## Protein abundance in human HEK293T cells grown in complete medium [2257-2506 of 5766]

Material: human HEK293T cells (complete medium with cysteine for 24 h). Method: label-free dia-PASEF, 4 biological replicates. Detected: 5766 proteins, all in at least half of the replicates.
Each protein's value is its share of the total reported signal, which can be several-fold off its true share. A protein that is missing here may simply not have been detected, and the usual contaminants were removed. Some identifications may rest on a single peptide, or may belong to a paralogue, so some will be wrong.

| rank | gene | protein id | description | abundance (ppm) |
| --- | --- | --- | --- | --- |
| 2257 | FKBP1B | P68106 | Peptidyl-prolyl cis-trans isomerase FKBP1B | 45 |
| 2258 | MTHFD2 | P13995 | Bifunctional methylenetetrahydrofolate dehydrogenase/cyclohydrolase, mitochondrial | 45 |
| 2259 | TTLL12 | Q14166 | Tubulin--tyrosine ligase-like protein 12 | 45 |
| 2260 | NUP54 | Q7Z3B4 | Nucleoporin p54 | 45 |
| 2261 | ZNG1B/ZNG1A | Q8IUF1 | Zinc-regulated GTPase metalloprotein activator 1B | 45 |
| 2262 | SNX15 | Q9NRS6 | Sorting nexin-15 | 45 |
| 2263 | UTP25 | Q68CQ4 | U3 small nucleolar RNA-associated protein 25 homolog | 45 |
| 2264 | MAP1LC3B2/MAP1LC3B | A6NCE7 | Microtubule-associated protein 1 light chain 3 beta 2 | 45 |
| 2265 | LAMTOR3 | Q9UHA4 | Ragulator complex protein LAMTOR3 | 45 |
| 2266 | MCTS1 | Q9ULC4 | Malignant T-cell-amplified sequence 1 | 45 |
| 2267 | DKC1 | O60832 | H/ACA ribonucleoprotein complex subunit DKC1 | 45 |
| 2268 | PRRC1 | Q96M27 | Protein PRRC1 | 45 |
| 2269 | PABIR1 | Q96E09 | PPP2R1A-PPP2R2A-interacting phosphatase regulator 1 | 44 |
| 2270 | ACD | Q96AP0 | Adrenocortical dysplasia protein homolog | 44 |
| 2271 | DTNA | Q9Y4J8 | Dystrobrevin alpha | 44 |
| 2272 | TAB2 | Q9NYJ8 | TGF-beta-activated kinase 1 and MAP3K7-binding protein 2 | 44 |
| 2273 | POGZ | Q7Z3K3 | Pogo transposable element with ZNF domain | 44 |
| 2274 | SLC6A15 | Q9H2J7 | Sodium-dependent neutral amino acid transporter B(0)AT2 | 44 |
| 2275 | AK6 | Q9Y3D8 | Adenylate kinase isoenzyme 6 | 44 |
| 2276 | PSMB2 | P49721 | Proteasome subunit beta type-2 | 44 |
| 2277 | ADAT2 | Q7Z6V5 | tRNA-specific adenosine deaminase 2 | 44 |
| 2278 | GNG5 | P63218 | Guanine nucleotide-binding protein G(I)/G(S)/G(O) subunit gamma-5 | 44 |
| 2279 | HLA-B | P01889 | HLA class I histocompatibility antigen, B alpha chain | 44 |
| 2280 | ZNF579 | Q8NAF0 | Zinc finger protein 579 | 44 |
| 2281 | FEN1 | P39748 | Flap endonuclease 1 | 44 |
| 2282 | KAT8 | Q9H7Z6 | Histone acetyltransferase KAT8 | 44 |
| 2283 | RIOK1 | Q9BRS2 | Serine/threonine-protein kinase RIO1 | 44 |
| 2284 | TANK | Q92844 | TRAF family member-associated NF-kappa-B activator | 44 |
| 2285 | APLP2 | Q06481 | Amyloid beta precursor like protein 2 | 44 |
| 2286 | ENOPH1 | Q9UHY7 | Enolase-phosphatase E1 | 44 |
| 2287 | HOOK1 | Q9UJC3 | Protein Hook homolog 1 | 44 |
| 2288 | DTNBP1 | Q96EV8 | Dysbindin | 44 |
| 2289 | LIG3 | P49916 | DNA ligase 3 | 44 |
| 2290 | PSMD12 | O00232 | 26S proteasome non-ATPase regulatory subunit 12 | 44 |
| 2291 | TCF12 | Q99081 | Transcription factor 12 | 44 |
| 2292 | PDXDC1 | Q6P996 | Pyridoxal-dependent decarboxylase domain-containing protein 1 | 44 |
| 2293 | SH3GLB1 | Q9Y371 | Endophilin-B1 | 44 |
| 2294 | NPTN | Q9Y639 | Neuroplastin | 44 |
| 2295 | FOXC1 | Q12948 | Forkhead box protein C1 | 44 |
| 2296 | SLC19A1 | P41440 | Reduced folate transporter | 44 |
| 2297 | SLC7A1 | P30825 | High affinity cationic amino acid transporter 1 | 44 |
| 2298 | C15orf39 | Q6ZRI6 | Uncharacterized protein C15orf39 | 44 |
| 2299 | JUND | P17535 | Transcription factor JunD | 44 |
| 2300 | IDI1 | Q13907 | Isopentenyl-diphosphate Delta-isomerase 1 | 44 |
| 2301 | EMC10 | Q5UCC4 | ER membrane protein complex subunit 10 | 44 |
| 2302 | ANXA11 | P50995 | Annexin A11 | 44 |
| 2303 | PLEKHA5 | Q9HAU0 | Pleckstrin homology domain-containing family A member 5 | 44 |
| 2304 | BCORL1 | Q5H9F3 | BCL-6 corepressor-like protein 1 | 44 |
| 2305 | CENPS | Q8N2Z9 | Centromere protein S | 44 |
| 2306 | PSMD7 | P51665 | 26S proteasome non-ATPase regulatory subunit 7 | 44 |
| 2307 | EXOSC9 | Q06265 | Exosome complex component RRP45 | 44 |
| 2308 | RBPMS | Q93062 | RNA-binding protein with multiple splicing | 44 |
| 2309 | SORT1 | Q99523 | Sortilin | 44 |
| 2310 | TYMS | P04818 | Thymidylate synthase | 44 |
| 2311 | SNCB | Q16143 | Beta-synuclein | 43 |
| 2312 | DAD1 | P61803 | Dolichyl-diphosphooligosaccharide--protein glycosyltransferase subunit DAD1 | 43 |
| 2313 | COPS4 | Q9BT78 | COP9 signalosome complex subunit 4 | 43 |
| 2314 | PNP | P00491 | Purine nucleoside phosphorylase | 43 |
| 2315 | LIG1 | P18858 | DNA ligase 1 | 43 |
| 2316 | LYPLA1 | O75608 | Acyl-protein thioesterase 1 | 43 |
| 2317 | MPRIP | Q6WCQ1 | Myosin phosphatase Rho-interacting protein | 43 |
| 2318 | UBE2G1 | P62253 | Ubiquitin-conjugating enzyme E2 G1 | 43 |
| 2319 | SS18L2 | Q9UHA2 | SS18-like protein 2 | 43 |
| 2320 | MARF1 | Q9Y4F3 | Meiosis regulator and mRNA stability factor 1 | 43 |
| 2321 | TBC1D10B | Q4KMP7 | TBC1 domain family member 10B | 43 |
| 2322 | VASP | P50552 | Vasodilator-stimulated phosphoprotein | 43 |
| 2323 | STXBP4 | Q6ZWJ1 | Syntaxin-binding protein 4 | 43 |
| 2324 | DNAAF2 | Q9NVR5 | Protein kintoun | 43 |
| 2325 | DNAJA3 | Q96EY1 | DnaJ homolog subfamily A member 3, mitochondrial | 43 |
| 2326 | RIOK2 | Q9BVS4 | Serine/threonine-protein kinase RIO2 | 43 |
| 2327 | RMI2 | Q96E14 | RecQ-mediated genome instability protein 2 | 43 |
| 2328 | MAPK1 | P28482 | Mitogen-activated protein kinase 1 | 43 |
| 2329 | SLC39A14 | Q15043 | Metal cation symporter ZIP14 | 43 |
| 2330 | FOXK1 | P85037 | Forkhead box protein K1 | 43 |
| 2331 | NKAPD1 | Q6ZUT1 | Uncharacterized protein NKAPD1 | 43 |
| 2332 | AIF1L | Q9BQI0 | Allograft inflammatory factor 1-like | 43 |
| 2333 | GLUD1 | P00367 | Glutamate dehydrogenase 1, mitochondrial | 43 |
| 2334 | ARPC1A | Q92747 | Actin-related protein 2/3 complex subunit 1A | 43 |
| 2335 | ZMYM4 | Q5VZL5 | Zinc finger MYM-type protein 4 | 43 |
| 2336 | POU2F1 | P14859 | POU domain, class 2, transcription factor 1 | 43 |
| 2337 | PPM1B | O75688 | Protein phosphatase 1B | 43 |
| 2338 | COL4A2 | P08572 | Collagen alpha-2(IV) chain | 43 |
| 2339 | RAB3GAP2 | Q9H2M9 | Rab3 GTPase-activating protein non-catalytic subunit | 43 |
| 2340 | CRCP | O75575 | DNA-directed RNA polymerase III subunit RPC9 | 42 |
| 2341 | MAT2B | Q9NZL9 | Methionine adenosyltransferase 2 subunit beta | 42 |
| 2342 | PODXL | O00592 | Podocalyxin | 42 |
| 2343 | PRR3 | P79522 | Proline-rich protein 3 | 42 |
| 2344 | ARL8B | Q9NVJ2 | ADP-ribosylation factor-like protein 8B | 42 |
| 2345 | ATF2 | P15336 | Cyclic AMP-dependent transcription factor ATF-2 | 42 |
| 2346 | PKP4 | Q99569 | Plakophilin-4 | 42 |
| 2347 | SLC30A1 | Q9Y6M5 | Proton-coupled zinc antiporter SLC30A1 | 42 |
| 2348 | DAXX | Q9UER7 | Death domain-associated protein 6 | 42 |
| 2349 | QARS1 | P47897 | Glutamine--tRNA ligase | 42 |
| 2350 | SNX1 | Q13596 | Sorting nexin-1 | 42 |
| 2351 | SCARF2 | Q96GP6 | Scavenger receptor class F member 2 | 42 |
| 2352 | PPP1CA | P62136 | Serine/threonine-protein phosphatase PP1-alpha catalytic subunit | 42 |
| 2353 | ERLIN1 | O75477 | Erlin-1 | 42 |
| 2354 | FAM98B | Q52LJ0 | Protein FAM98B | 42 |
| 2355 | PPP1R11 | O60927 | E3 ubiquitin-protein ligase PPP1R11 | 42 |
| 2356 | COMMD9 | Q9P000 | COMM domain-containing protein 9 | 42 |
| 2357 | SEPTIN6 | Q14141 | Septin-6 | 42 |
| 2358 | ACAT2 | Q9BWD1 | Acetyl-CoA acetyltransferase, cytosolic | 42 |
| 2359 | PRKDC | P78527 | DNA-dependent protein kinase catalytic subunit | 42 |
| 2360 | PHC2 | Q8IXK0 | Polyhomeotic-like protein 2 | 42 |
| 2361 | ANK2 | Q01484 | Ankyrin-2 | 42 |
| 2362 | NSF | P46459 | Vesicle-fusing ATPase | 42 |
| 2363 | RFC2 | P35250 | Replication factor C subunit 2 | 42 |
| 2364 | WRNIP1 | Q96S55 | ATPase WRNIP1 | 42 |
| 2365 | TRIP10 | Q15642 | Cdc42-interacting protein 4 | 42 |
| 2366 | RAE1 | P78406 | mRNA export factor RAE1 | 42 |
| 2367 | MAPRE3 | Q9UPY8 | Microtubule-associated protein RP/EB family member 3 | 42 |
| 2368 | PSMD14 | O00487 | 26S proteasome non-ATPase regulatory subunit 14 | 42 |
| 2369 | POM121C | A8CG34 | Nuclear envelope pore membrane protein POM 121C | 42 |
| 2370 | NCS1 | P62166 | Neuronal calcium sensor 1 | 42 |
| 2371 | GTPBP4 | Q9BZE4 | GTP-binding protein 4 | 42 |
| 2372 | RBM5 | P52756 | RNA-binding protein 5 | 42 |
| 2373 | LPP | Q93052 | Lipoma-preferred partner | 42 |
| 2374 | UBE2B | P63146 | Ubiquitin-conjugating enzyme E2 B | 42 |
| 2375 | MRPS16 | Q9Y3D3 | Small ribosomal subunit protein bS16m | 42 |
| 2376 | TECR | Q9NZ01 | Very-long-chain enoyl-CoA reductase | 42 |
| 2377 | SCAMP1 | O15126 | Secretory carrier-associated membrane protein 1 | 42 |
| 2378 | RAMACL | A0A3B3IU46 | RNA guanine-N7 methyltransferase-activating subunit-like protein | 42 |
| 2379 | RABEPK | Q7Z6M1 | Rab9 effector protein with kelch motifs | 41 |
| 2380 | PSMD3 | O43242 | 26S proteasome non-ATPase regulatory subunit 3 | 41 |
| 2381 | RBSN | Q9H1K0 | Rabenosyn-5 | 41 |
| 2382 | PYGL | P06737 | Glycogen phosphorylase, liver form | 41 |
| 2383 | GTF2E1 | P29083 | General transcription factor IIE subunit 1 | 41 |
| 2384 | CLPTM1 | O96005 | Putative lipid scramblase CLPTM1 | 41 |
| 2385 | OSTC | Q9NRP0 | Oligosaccharyltransferase complex subunit OSTC | 41 |
| 2386 | MND1 | Q9BWT6 | Meiotic nuclear division protein 1 homolog | 41 |
| 2387 | TMED9 | Q9BVK6 | Transmembrane emp24 domain-containing protein 9 | 41 |
| 2388 | BAIAP2 | Q9UQB8 | BAR/IMD domain-containing adapter protein 2 | 41 |
| 2389 | NEXN | Q0ZGT2 | Nexilin | 41 |
| 2390 | DNAJC3 | Q13217 | DnaJ homolog subfamily C member 3 | 41 |
| 2391 | PIP5K1A | Q99755 | Phosphatidylinositol 4-phosphate 5-kinase type-1 alpha | 41 |
| 2392 | GGH | Q92820 | Gamma-glutamyl hydrolase | 41 |
| 2393 | XRN2 | Q9H0D6 | 5'-3' exoribonuclease 2 | 41 |
| 2394 | NDRG3 | Q9UGV2 | Protein NDRG3 | 41 |
| 2395 | HMGCS1 | Q01581 | Hydroxymethylglutaryl-CoA synthase, cytoplasmic | 41 |
| 2396 | ACOT7 | O00154 | Cytosolic acyl coenzyme A thioester hydrolase | 41 |
| 2397 | GOPC | Q9HD26 | Golgi-associated PDZ and coiled-coil motif-containing protein | 41 |
| 2398 | CASC3 | O15234 | Protein CASC3 | 41 |
| 2399 | SAMHD1 | Q9Y3Z3 | Deoxynucleoside triphosphate triphosphohydrolase SAMHD1 | 41 |
| 2400 | BMP2K | Q9NSY1 | BMP-2-inducible protein kinase | 41 |
| 2401 | SELENOM | Q8WWX9 | Selenoprotein M | 41 |
| 2402 | PRPF8 | Q6P2Q9 | Pre-mRNA-processing-splicing factor 8 | 41 |
| 2403 | PTK7 | Q13308 | Inactive tyrosine-protein kinase 7 | 41 |
| 2404 | LSR | Q86X29 | Lipolysis-stimulated lipoprotein receptor | 41 |
| 2405 | STK4 | Q13043 | Serine/threonine-protein kinase 4 | 41 |
| 2406 | FSTL1 | Q12841 | Follistatin-related protein 1 | 41 |
| 2407 | ARHGAP17 | Q68EM7 | Rho GTPase-activating protein 17 | 41 |
| 2408 | CD9 | P21926 | CD9 antigen | 41 |
| 2409 | CKAP5 | Q14008 | Cytoskeleton-associated protein 5 | 41 |
| 2410 | IDH3A | P50213 | Isocitrate dehydrogenase [NAD] subunit alpha, mitochondrial | 41 |
| 2411 | CHMP1B | Q7LBR1 | Charged multivesicular body protein 1b | 41 |
| 2412 | FAM117B | Q6P1L5 | Protein FAM117B | 41 |
| 2413 | YAE1 | Q9NRH1 | Protein YAE1 homolog | 41 |
| 2414 | SEC24B | O95487 | Protein transport protein Sec24B | 41 |
| 2415 | CD99L2 | Q8TCZ2 | CD99 antigen-like protein 2 | 41 |
| 2416 | BRMS1L | Q5PSV4 | Breast cancer metastasis-suppressor 1-like protein | 41 |
| 2417 | ACP2 | P11117 | Lysosomal acid phosphatase | 41 |
| 2418 | SMARCA5 | O60264 | SWI/SNF-related matrix-associated actin-dependent regulator of chromatin subfamily A member 5 | 41 |
| 2419 | LGALS3BP | Q08380 | Galectin-3-binding protein | 41 |
| 2420 | KRR1 | Q13601 | KRR1 small subunit processome component homolog | 41 |
| 2421 | WDR1 | O75083 | WD repeat-containing protein 1 | 41 |
| 2422 | PLBD2 | Q8NHP8 | Putative phospholipase B-like 2 | 41 |
| 2423 | MGA | Q8IWI9 | MAX gene-associated protein | 41 |
| 2424 | VMA21 | Q3ZAQ7 | Vacuolar ATPase assembly integral membrane protein VMA21 | 41 |
| 2425 | COMMD8 | Q9NX08 | COMM domain-containing protein 8 | 40 |
| 2426 | KLC4 | Q9NSK0 | Kinesin light chain 4 | 40 |
| 2427 | CRYZL1 | O95825 | Quinone oxidoreductase-like protein 1 | 40 |
| 2428 | EMC1 | Q8N766 | ER membrane protein complex subunit 1 | 40 |
| 2429 | CREB5 | Q02930 | Cyclic AMP-responsive element-binding protein 5 | 40 |
| 2430 | NDUFB10 | O96000 | NADH dehydrogenase [ubiquinone] 1 beta subcomplex subunit 10 | 40 |
| 2431 | EAF1 | Q96JC9 | ELL-associated factor 1 | 40 |
| 2432 | ADD2 | P35612 | Beta-adducin | 40 |
| 2433 | ANAPC15 | P60006 | Anaphase-promoting complex subunit 15 | 40 |
| 2434 | PRKAG1 | P54619 | 5'-AMP-activated protein kinase subunit gamma-1 | 40 |
| 2435 | HDAC2 | Q92769 | Histone deacetylase 2 | 40 |
| 2436 | COPA | P53621 | Coatomer subunit alpha | 40 |
| 2437 | PDCL | Q13371 | Phosducin-like protein | 40 |
| 2438 | UGP2 | Q16851 | UTP--glucose-1-phosphate uridylyltransferase | 40 |
| 2439 | RCC2 | Q9P258 | Protein RCC2 | 40 |
| 2440 | PDS5B | Q9NTI5 | Sister chromatid cohesion protein PDS5 homolog B | 40 |
| 2441 | DDI2 | Q5TDH0 | Protein DDI1 homolog 2 | 40 |
| 2442 | LCOR | Q96JN0 | Ligand-dependent corepressor | 40 |
| 2443 | COQ8A | Q8NI60 | Atypical kinase COQ8A, mitochondrial | 40 |
| 2444 | CPNE3 | O75131 | Copine-3 | 40 |
| 2445 | MRTFA | Q969V6 | Myocardin-related transcription factor A | 40 |
| 2446 | WIZ | O95785 | Protein Wiz | 40 |
| 2447 | HAGH | Q16775 | Hydroxyacylglutathione hydrolase, mitochondrial | 40 |
| 2448 | SNX9 | Q9Y5X1 | Sorting nexin-9 | 40 |
| 2449 | ATF3 | P18847 | Cyclic AMP-dependent transcription factor ATF-3 | 40 |
| 2450 | ERCC6 | Q03468 | DNA excision repair protein ERCC-6 | 40 |
| 2451 | PAIP1 | Q9H074 | Polyadenylate-binding protein-interacting protein 1 | 40 |
| 2452 | RAMAC | Q9BTL3 | RNA guanine-N7 methyltransferase activating subunit | 40 |
| 2453 | BORCS8 | Q96FH0 | BLOC-1-related complex subunit 8 | 39 |
| 2454 | TAF9B | Q9HBM6 | Transcription initiation factor TFIID subunit 9B | 39 |
| 2455 | MAP1A | P78559 | Microtubule-associated protein 1A | 39 |
| 2456 | IFT74 | Q96LB3 | Intraflagellar transport protein 74 homolog | 39 |
| 2457 | DVL2 | O14641 | Segment polarity protein dishevelled homolog DVL-2 | 39 |
| 2458 | NUDT21 | O43809 | Cleavage and polyadenylation specificity factor subunit 5 | 39 |
| 2459 | ATRIP | Q8WXE1 | ATR-interacting protein | 39 |
| 2460 | RFC4 | P35249 | Replication factor C subunit 4 | 39 |
| 2461 | RRP12 | Q5JTH9 | RRP12-like protein | 39 |
| 2462 | EPN2 | O95208 | Epsin-2 | 39 |
| 2463 | PHC1 | P78364 | Polyhomeotic-like protein 1 | 39 |
| 2464 | LIN28B | Q6ZN17 | Protein lin-28 homolog B | 39 |
| 2465 | SPA17 | Q15506 | Sperm surface protein Sp17 | 39 |
| 2466 | AMER1 | Q5JTC6 | APC membrane recruitment protein 1 | 39 |
| 2467 | CORO1B | Q9BR76 | Coronin-1B | 39 |
| 2468 | R3HCC1L | Q7Z5L2 | Coiled-coil domain-containing protein R3HCC1L | 39 |
| 2469 | TMEM109 | Q9BVC6 | Voltage-gated monoatomic cation channel TMEM109 | 39 |
| 2470 | RPS26 | P62854 | Small ribosomal subunit protein eS26 | 39 |
| 2471 | ILKAP | Q9H0C8 | Integrin-linked kinase-associated serine/threonine phosphatase 2C | 39 |
| 2472 | EPHX1 | P07099 | Epoxide hydrolase 1 | 39 |
| 2473 | PLD3 | Q8IV08 | 5'-3' exonuclease PLD3 | 39 |
| 2474 | KMT2C | Q8NEZ4 | Histone-lysine N-methyltransferase 2C | 39 |
| 2475 | PALLD | Q8WX93 | Palladin | 39 |
| 2476 | SIX4 | Q9UIU6 | Homeobox protein SIX4 | 39 |
| 2477 | HSPBP1 | Q9NZL4 | Hsp70-binding protein 1 | 39 |
| 2478 | THOP1 | P52888 | Thimet oligopeptidase | 39 |
| 2479 | ACO2 | Q99798 | Aconitate hydratase, mitochondrial | 39 |
| 2480 | NCOA5 | Q9HCD5 | Nuclear receptor coactivator 5 | 39 |
| 2481 | RGS10 | O43665 | Regulator of G-protein signaling 10 | 39 |
| 2482 | F11R | Q9Y624 | Junctional adhesion molecule A | 39 |
| 2483 | INTS12 | Q96CB8 | Integrator complex subunit 12 | 39 |
| 2484 | RBM39 | Q14498 | RNA-binding protein 39 | 39 |
| 2485 | ARPC5 | O15511 | Actin-related protein 2/3 complex subunit 5 | 39 |
| 2486 | GLCCI1 | Q86VQ1 | Glucocorticoid-induced transcript 1 protein | 39 |
| 2487 | CC2D1B | Q5T0F9 | Coiled-coil and C2 domain-containing protein 1B | 39 |
| 2488 | AK4 | P27144 | Adenylate kinase 4, mitochondrial | 39 |
| 2489 | NMD3 | Q96D46 | 60S ribosomal export protein NMD3 | 39 |
| 2490 | RNF25 | Q96BH1 | E3 ubiquitin-protein ligase RNF25 | 39 |
| 2491 | HECTD1 | Q9ULT8 | E3 ubiquitin-protein ligase HECTD1 | 39 |
| 2492 | NDUFA7 | O95182 | NADH dehydrogenase [ubiquinone] 1 alpha subcomplex subunit 7 | 39 |
| 2493 | MEIS1 | O00470 | Homeobox protein Meis1 | 38 |
| 2494 | CDK1 | P06493 | Cyclin-dependent kinase 1 | 38 |
| 2495 | SETX | Q7Z333 | Probable helicase senataxin | 38 |
| 2496 | MACO1 | Q8N5G2 | Macoilin | 38 |
| 2497 | CEBPZ | Q03701 | CCAAT/enhancer-binding protein zeta | 38 |
| 2498 | ANKRD10 | Q9NXR5 | Ankyrin repeat domain-containing protein 10 | 38 |
| 2499 | EXD2 | Q9NVH0 | Exonuclease 3'-5' domain-containing protein 2 | 38 |
| 2500 | POLA1 | P09884 | DNA polymerase alpha catalytic subunit | 38 |
| 2501 | HLA-A | P04439 | HLA class I histocompatibility antigen, A alpha chain | 38 |
| 2502 | SPTBN2 | O15020 | Spectrin beta chain, non-erythrocytic 2 | 38 |
| 2503 | PKIG | Q9Y2B9 | cAMP-dependent protein kinase inhibitor gamma | 38 |
| 2504 | IFI30 | P13284 | Gamma-interferon-inducible lysosomal thiol reductase | 38 |
| 2505 | ASNS | P08243 | Asparagine synthetase [glutamine-hydrolyzing] | 38 |
| 2506 | NDUFAF8 | A1L188 | NADH dehydrogenase [ubiquinone] 1 alpha subcomplex assembly factor 8 | 38 |